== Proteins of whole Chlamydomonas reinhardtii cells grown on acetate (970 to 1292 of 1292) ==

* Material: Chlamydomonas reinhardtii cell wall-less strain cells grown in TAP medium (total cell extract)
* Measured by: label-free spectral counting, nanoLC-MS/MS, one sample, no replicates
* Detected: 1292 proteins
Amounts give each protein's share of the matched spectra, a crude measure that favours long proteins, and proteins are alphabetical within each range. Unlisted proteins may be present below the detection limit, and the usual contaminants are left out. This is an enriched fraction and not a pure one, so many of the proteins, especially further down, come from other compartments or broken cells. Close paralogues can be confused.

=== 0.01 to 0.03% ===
Symbol,Description
A0A1Q2XCW7,Succinate dehydrogenase [ubiquinone] cytochrome b small subunit
A8JBC6,Pyruvate dehydrogenase E1 component subunit beta
ACP2,Acyl carrier protein
ALB3.1,"Inner membrane ALBINO3-like protein 1, chloroplastic"
ATS2,ATP-sulfurylase
BHSD1,Steroid dehydrogenase
CAG2,Gamma carbonic anhydrase
CAH8,Carbonic anhydrase
CGL38,Protein LHCP TRANSLOCATION DEFECT
CHLREDRAFT_132038,Ser/thr kinase
CHLREDRAFT_183265,Predicted protein
CHLREDRAFT_190403,Mitochondrial cardiolipin hydrolase
CHLREDRAFT_194226,Glutathione S-transferase
CHLRE_01g000900v5,Uncharacterized protein
CHLRE_01g004350v5,BRO1 domain-containing protein
CHLRE_01g004950v5,DJ-1/PfpI domain-containing protein
CHLRE_01g005950v5,FAD-binding FR-type domain-containing protein
CHLRE_01g010450v5,WW domain-containing protein
CHLRE_01g014000v5,Uncharacterized protein
CHLRE_01g024350v5,Transmembrane 9 superfamily member
CHLRE_01g029450v5,FACT complex subunit SSRP1
CHLRE_01g029650v5,Vacuolar protein sorting-associated protein 35
CHLRE_01g029750v5,adenylate kinase
CHLRE_01g034950v5,ABC transporter domain-containing protein
CHLRE_01g036950v5,Adenosylcobinamide-GDP ribazoletransferase
CHLRE_01g038850v5,Uncharacterized protein
CHLRE_01g046652v5,tRNA-binding domain-containing protein
CHLRE_01g048150v5,TNase-like domain-containing protein
CHLRE_01g049900v5,Uncharacterized protein
CHLRE_01g055400v5,SRP40_C domain-containing protein
CHLRE_01g068742v5,R3H domain-containing protein
CHLRE_02g074650v5,ACB domain-containing protein
CHLRE_02g075400v5,Uncharacterized protein
CHLRE_02g076300v5,Uroporphyrinogen decarboxylase
CHLRE_02g077750v5,Flagellar associated protein
CHLRE_02g078100v5,Eukaryotic translation initiation factor 5B
CHLRE_02g078507v5,Uncharacterized protein
CHLRE_02g079600v5,phenylalanine--tRNA ligase
CHLRE_02g084750v5,RRM domain-containing protein
CHLRE_02g085900v5,Inositol-1-monophosphatase
CHLRE_02g086300v5,Uncharacterized protein
CHLRE_02g087150v5,Uncharacterized protein
CHLRE_02g087600v5,Uncharacterized protein
CHLRE_02g097550v5,Transcriptional regulatory protein
CHLRE_02g112150v5,Phospholipase B-like
CHLRE_02g112600v5,CBS domain-containing protein
CHLRE_02g113600v5,Protein kinase domain-containing protein
CHLRE_02g116500v5,Carboxypeptidase
CHLRE_02g143000v5,"Glycerol-3-phosphate acyltransferase, chloroplastic"
CHLRE_02g146050v5,Acetyl-CoA C-acetyltransferase
CHLRE_02g147850v5,Uncharacterized protein
CHLRE_03g144707v5,"phosphoglucomutase (alpha-D-glucose-1,6-bisphosphate-dependent)"
CHLRE_03g144947v5,C3H1-type domain-containing protein
CHLRE_03g145547v5,NADH-cytochrome b5 reductase
CHLRE_03g158800v5,S-formylglutathione hydrolase
CHLRE_03g164050v5,Kinesin motor domain-containing protein
CHLRE_03g164700v5,Uncharacterized protein
CHLRE_03g167051v5,glutaminase
CHLRE_03g172850v5,Cysteine synthase
CHLRE_03g175250v5,Squalene synthase
CHLRE_03g175750v5,JmjC domain-containing protein
CHLRE_03g178400v5,MYND-type domain-containing protein
CHLRE_03g179860v5,SAM_MT_RSMB_NOP domain-containing protein
CHLRE_03g182950v5,RNA helicase
CHLRE_03g185500v5,Inositol hexakisphosphate and diphosphoinositol-pentakisphosphate kinase
CHLRE_03g186000v5,MEKHLA domain-containing protein
CHLRE_03g189500v5,NUDIX hydrolase family protein
CHLRE_03g190500v5,Gal_mutarotas_2 domain-containing protein
CHLRE_03g191850v5,Ketoreductase domain-containing protein
CHLRE_03g199150v5,NAD(P)-bd_dom domain-containing protein
CHLRE_03g206929v5,Peptidase M50 domain-containing protein
CHLRE_03g207825v5,NTP_transferase domain-containing protein
CHLRE_03g213313v5,Short-chain dehydrogenase/reductase SDR
CHLRE_04g216600v5,AAA domain-containing protein
CHLRE_04g216950v5,beta-ketoacyl-[acyl-carrier-protein] synthase III
CHLRE_04g217800v5,Uncharacterized protein
CHLRE_04g218150v5,PPM-type phosphatase domain-containing protein
CHLRE_04g220200v5,RCK N-terminal domain-containing protein
CHLRE_04g231026v5,Chromo domain-containing protein
CHLRE_04g231124v5,RNA binding protein
CHLRE_05g230850v5,ANK_REP_REGION domain-containing protein
CHLRE_05g233305v5,Uncharacterized protein
CHLRE_05g233950v5,CAAD domain-containing protein
CHLRE_05g241650v5,Peptidase_S9 domain-containing protein
CHLRE_05g244950v5,Translocon-associated protein beta
CHLRE_05g247450v5,Rhodanese domain-containing protein
CHLRE_06g249750v5,Uncharacterized protein
CHLRE_06g251000v5,Uncharacterized protein
CHLRE_06g251450v5,SufE domain-containing protein
CHLRE_06g252850v5,Uncharacterized protein
CHLRE_06g259450v5,Uncharacterized protein
CHLRE_06g259600v5,Vps53_N domain-containing protein
CHLRE_06g262100v5,glutathione-disulfide reductase
CHLRE_06g268750v5,Malic enzyme
CHLRE_06g274650v5,NAD(P)-binding domain-containing protein
CHLRE_06g278169v5,Uncharacterized protein
CHLRE_06g278221v5,Glyco_transf_20 domain-containing protein
CHLRE_06g278225v5,Uncharacterized protein
CHLRE_06g278239v5,RRM domain-containing protein
CHLRE_06g279850v5,NAD(P)-bd_dom domain-containing protein
CHLRE_06g281800v5,Uncharacterized protein
CHLRE_06g284550v5,NusG-like N-terminal domain-containing protein
CHLRE_06g293150v5,Phosphoglycerate mutase
CHLRE_06g294450v5,Aldo_ket_red domain-containing protein
CHLRE_06g296500v5,TPR protein
CHLRE_06g297750v5,"Splicing factor 3a, subunit 3"
CHLRE_06g302700v5,Uncharacterized protein
CHLRE_06g306800v5,non-specific serine/threonine protein kinase
CHLRE_06g306850v5,RNA helicase
CHLRE_06g307850v5,Uncharacterized protein
CHLRE_06g308850v5,Uncharacterized protein
CHLRE_06g308900v5,Bac_surface_Ag domain-containing protein
CHLRE_07g313450v5,Uncharacterized protein
CHLRE_07g319100v5,Glutaredoxin domain-containing protein
CHLRE_07g324550v5,Putative D-lactate dehydrogenase
CHLRE_07g326600v5,Thioredoxin domain-containing protein
CHLRE_07g326800v5,Protein phosphatase 5-like protein
CHLRE_07g326950v5,tRNA-binding domain-containing protein
CHLRE_07g334900v5,Methyl-accepting transducer domain-containing protein
CHLRE_07g336450v5,Uncharacterized protein
CHLRE_07g341100v5,Uncharacterized protein
CHLRE_07g344350v5,Peptidase_S26 domain-containing protein
CHLRE_07g344900v5,Uncharacterized protein
CHLRE_07g355600v5,Thioredoxin reductase
CHLRE_08g358950v5,MICOS complex subunit MIC60
CHLRE_08g361850v5,Uncharacterized protein
CHLRE_08g368500v5,Uncharacterized protein
CHLRE_08g370650v5,Glucosamine_iso domain-containing protein
CHLRE_08g375900v5,eIF2A domain-containing protein
CHLRE_08g378150v5,Glucose-6-phosphate 1-dehydrogenase
CHLRE_08g378750v5,Uncharacterized protein
CHLRE_08g384900v5,Protein kinase domain-containing protein
CHLRE_09g387245v5,dolichyl-diphosphooligosaccharide--protein glycotransferase
CHLRE_09g388500v5,Rubis-subs-bind domain-containing protein
CHLRE_09g390986v5,AA_TRNA_LIGASE_II domain-containing protein
CHLRE_09g391023v5,Serine/threonine-protein phosphatase
CHLRE_09g393136v5,ENTH domain-containing protein
CHLRE_09g394102v5,Guanylate kinase-like domain-containing protein
CHLRE_09g394350v5,Nucleoporin_N domain-containing protein
CHLRE_09g394399v5,Sas10 domain-containing protein
CHLRE_09g400627v5,Coenzyme Q-binding protein COQ10 START domain-containing protein
CHLRE_09g402450v5,AAA domain-containing protein
CHLRE_09g414050v5,RuvB-like helicase
CHLRE_10g419050v5,Uncharacterized protein
CHLRE_10g421850v5,AD domain-containing protein
CHLRE_10g423300v5,Peptidase_S9 domain-containing protein
CHLRE_10g423500v5,heme oxygenase (biliverdin-producing)
CHLRE_10g430000v5,Uncharacterized protein
CHLRE_10g432900v5,Aldo_ket_red domain-containing protein
CHLRE_10g433050v5,Dynamin-type G domain-containing protein
CHLRE_10g439600v5,Protein ROOT HAIR DEFECTIVE 3 homolog
CHLRE_10g442700v5,RuvB-like helicase
CHLRE_10g447100v5,Mitochondrial glycoprotein
CHLRE_10g451400v5,Molybdopterin molybdenumtransferase
CHLRE_10g459500v5,Nucleolar GTP-binding protein 1
CHLRE_10g462250v5,RRM domain-containing protein
CHLRE_10g463150v5,Uncharacterized protein
CHLRE_11g467590v5,Uncharacterized protein
CHLRE_11g467617v5,Uncharacterized protein
CHLRE_11g467640v5,Uncharacterized protein
CHLRE_11g467712v5,CBM20 domain-containing protein
CHLRE_11g467755v5,NAD(P)-bd_dom domain-containing protein
CHLRE_11g476650v5,Aamy domain-containing protein
CHLRE_11g479250v5,WPP domain-containing protein
CHLRE_11g479750v5,SRP54 domain-containing protein
CHLRE_11g480950v5,HMG box domain-containing protein
CHLRE_12g484700v5,Uncharacterized protein
CHLRE_12g485550v5,Pyruvate carboxyltransferase domain-containing protein
CHLRE_12g489150v5,SH2 domain-containing protein
CHLRE_12g492350v5,Uncharacterized protein
CHLRE_12g494000v5,MATH domain-containing protein
CHLRE_12g494100v5,SF3b1 domain-containing protein
CHLRE_12g500150v5,Aldedh domain-containing protein
CHLRE_12g502200v5,W2 domain-containing protein
CHLRE_12g507150v5,Uncharacterized protein
CHLRE_12g507700v5,THO complex subunit 2
CHLRE_12g508250v5,USP domain-containing protein
CHLRE_12g517100v5,Chalcone-flavonone isomerase family protein
CHLRE_12g519050v5,ABM domain-containing protein
CHLRE_12g520300v5,Uncharacterized protein
CHLRE_12g528700v5,Uncharacterized protein
CHLRE_12g533050v5,CP-type G domain-containing protein
CHLRE_12g535350v5,Uncharacterized protein
CHLRE_12g537450v5,Uncharacterized protein
CHLRE_12g538100v5,Uncharacterized protein
CHLRE_12g541550v5,Ysc84 domain-containing protein
CHLRE_12g541800v5,Prolyl endopeptidase
CHLRE_12g549852v5,Uncharacterized protein
CHLRE_12g553100v5,Ge1_WD40 domain-containing protein
CHLRE_12g559450v5,C2 domain-containing protein
CHLRE_13g562450v5,Importin N-terminal domain-containing protein
CHLRE_13g573250v5,Uncharacterized protein
CHLRE_13g575900v5,ARS2 domain-containing protein
CHLRE_13g577900v5,Glycine-rich protein
CHLRE_13g578750v5,DHO_dh domain-containing protein
CHLRE_13g579566v5,CBM_25 domain-containing protein
CHLRE_13g579850v5,Endoplasmic reticulum-Golgi intermediate compartment protein 3
CHLRE_13g579950v5,TPR_REGION domain-containing protein
CHLRE_13g581900v5,SET domain-containing protein
CHLRE_13g582800v5,ATP-grasp domain-containing protein
CHLRE_13g586050v5,Thioredoxin domain-containing protein
CHLRE_13g602350v5,IGPS domain-containing protein
CHLRE_13g603500v5,Uncharacterized protein
CHLRE_13g607350v5,Carbonic anhydrase
CHLRE_14g619166v5,Protein kinase domain-containing protein
CHLRE_14g621751v5,UTP-monosaccharide-1-phosphate uridylyltransferase
CHLRE_14g627850v5,4-hydroxy-tetrahydrodipicolinate reductase
CHLRE_14g628702v5,Proteasome activator Blm10 mid region domain-containing protein
CHLRE_14g629550v5,THUMP domain-containing protein
CHLRE_14g631600v5,Pyrroline-5-carboxylate reductase catalytic N-terminal domain-containing protein
CHLRE_15g635067v5,PBP_domain domain-containing protein
CHLRE_15g639150v5,Mitochondrial proton/calcium exchanger protein
CHLRE_15g641000v5,RanBD1 domain-containing protein
CHLRE_16g653700v5,PH domain-containing protein
CHLRE_16g655150v5,Uncharacterized protein
CHLRE_16g660800v5,Tim44 domain-containing protein
CHLRE_16g661350v5,Rubis-subs-bind domain-containing protein
CHLRE_16g661900v5,ATP-dependent RNA helicase
CHLRE_16g663200v5,cGMP-dependent protein kinase
CHLRE_16g663500v5,VWFA domain-containing protein
CHLRE_16g664000v5,SET domain-containing protein
CHLRE_16g670973v5,Glutathione S-transferase
CHLRE_16g671950v5,GIY-YIG domain-containing protein
CHLRE_16g673001v5,TMEM189_B_dmain domain-containing protein
CHLRE_16g673953v5,Peptidylprolyl isomerase
CHLRE_16g675958v5,Transmembrane 9 superfamily member
CHLRE_16g677500v5,Adenylyl-sulfate kinase
CHLRE_16g677950v5,PKS_ER domain-containing protein
CHLRE_16g679550v5,SERPIN domain-containing protein
CHLRE_16g679800v5,DLH domain-containing protein
CHLRE_16g682800v5,Uncharacterized protein
CHLRE_16g682900v5,ATP-dependent Clp protease proteolytic subunit
CHLRE_16g683081v5,YchJ-like middle NTF2-like domain-containing protein
CHLRE_16g683550v5,Methionine synthase reductase
CHLRE_16g685400v5,Uncharacterized protein
CHLRE_16g691552v5,Pyr_redox_2 domain-containing protein
CHLRE_16g692901v5,CobW C-terminal domain-containing protein
CHLRE_16g694850v5,"Arginine biosynthesis bifunctional protein ArgJ, chloroplastic"
CHLRE_17g696350v5,Uncharacterized protein
CHLRE_17g696850v5,HVA22-like protein
CHLRE_17g708750v5,Uncharacterized protein
CHLRE_17g725301v5,RRM domain-containing protein
CHLRE_17g725550v5,G6PD_C domain-containing protein
CHLRE_17g726200v5,Uncharacterized protein
CHLRE_17g729150v5,RRM domain-containing protein
CHLRE_17g731850v5,"2,4-dienoyl-CoA reductase [(3E)-enoyl-CoA-producing]"
CHLRE_17g734300v5,AIG1-type G domain-containing protein
CHLRE_17g734400v5,CULLIN_2 domain-containing protein
CHLRE_17g734900v5,Carboxypeptidase
CHLRE_17g741000v5,Translocon-associated protein alpha subunit
CHLRE_17g746597v5,Carboxypeptidase
CHLRE_19g750847v5,PHB domain-containing protein
CHLRE_24g755497v5,Uncharacterized protein
CITRX,Thioredoxin-related protein CITRX
CLPB1,"ClpB chaperone, Hsp100 family"
CLPR6,ATP-dependent Clp protease proteolytic subunit
COPE1,Coatomer subunit epsilon
CPL8,CREG-like beta-barrel domain-containing protein
CPLD18,Uncharacterized protein
CPLD26,Pyridoxamine 5' phosphate oxidase-related protein
CPLD44,Thylakoid lumenal protein
CRD1,"Magnesium-protoporphyrin IX monomethyl ester [oxidative] cyclase 1, chloroplastic"
EB1,Microtubule plus-end binding protein
ECT,CDP-Ethanolamine synthase
EIF1A,Eukaryotic initiation factor
EIF3H,Eukaryotic translation initiation factor 3 subunit H
EZY9,Zygote-specific Zys3 like protein
FAP280,"Flagellar associated protein, transcriptional coactivator-like protein"
FKB16-5,Peptidylprolyl isomerase
FPPS,Farnesyl diphosphate synthase
GluTRBP,Glutamyl-tRNA reductase binding protein
GMP1,GDP-D-mannose pyrophosphorylase
HON1,Histone H1
HPR1,Hydroxypyruvate reductase
HRP3,Hydroxyproline-rich cell wall protein
HXK1,Hexokinase
IFT74,Intraflagellar transport protein 74
KAS2,3-oxoacyl-[acyl-carrier-protein] synthase
Lhl1,Early light-inducible protein
MAP1A,Methionine aminopeptidase
MGO1,Mago nashi-like protein
MME6,NADP-dependent malic enzyme
MRP2,"ABC transporter, multidrug resistance associated protein"
ND5,NADH-ubiquinone oxidoreductase chain 5
NOT2,NOT2/NOT3/NOT5 C-terminal domain-containing protein
NUO6,"NADH dehydrogenase [ubiquinone] flavoprotein 1, mitochondrial"
NUO8,NADH:ubiquinone oxidoreductase subunit 8
NUOB10,NADH:ubiquinone oxidoreductase 17.8 kDa subunit
NUOB14,NADH:ubiquinone oxidoreductase B14 subunit
NUOB22,NADH:ubiquinone oxidoreductase 14 kDa subunit
NUOB4,Mitochondrial NADH:ubiquinone oxidoreductase 13 kDa subunit
ODA4,"Dynein beta chain, flagellar outer arm"
PDI4,Protein disulfide isomerase
POA4,Proteasome subunit alpha type
PP2A2,Serine/threonine protein phosphatase 2A regulatory subunit
PRP19,"Spliceosome component, nuclear pre-mRNA splicing factor"
PRX4,Peroxiredoxin type II
PSBP3,OEE2-like protein of thylakoid lumen
QCR8,Mitochondrial ubiquinol-cytochrome c oxidoreductase subunit 8
RAB23,Small rab-related GTPase
RIB72,Protofilament ribbon protein of flagellar microtubules
RNJ1,Chloroplast RNase J variant 1
RPE1,Ribulose-phosphate 3-epimerase
RPL34,Ribosomal protein L34
RPL37,Ribosomal protein L37
RPL37a,Ribosomal protein L37a
RPN3,26S proteasome regulatory subunit
RPN6,26S proteasome regulatory subunit
rpoA,RNA polymerase alpha subunit
rpoC2,DNA-directed RNA polymerase subunit beta''
RPT2,26S proteasome regulatory subunit
RPT5,26S proteasome regulatory subunit
RSP9,Radial spoke protein 9
SEC31,COP-II coat subunit
SPD1,Spermidine synthase
SPS1,Spermine synthase
STT7,"Serine/threonine-protein kinase stt7, chloroplastic"
tab2,PsaB RNA binding protein
TIM22B,Mitochondrial inner membrane translocase
TOM20,Translocase of outer mitochondrial membrane
TPR6,"Tetratricopeptide repeat protein, circadian expression"
TRXH,Thioredoxin H-type
UGP1,UTP--glucose-1-phosphate uridylyltransferase